# DNA polymerase epsilon subunit 3 (POLE3), Sus scrofa

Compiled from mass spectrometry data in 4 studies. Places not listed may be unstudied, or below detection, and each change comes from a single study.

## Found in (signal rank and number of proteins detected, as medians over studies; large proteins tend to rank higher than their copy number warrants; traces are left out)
endometrium: #2100 of 5100 (1 study)
pancreatic ductal organoids: #4100 of 8300 (1 study)
pancreas: #4500 of 6500 (2 studies, 4200 to 4700)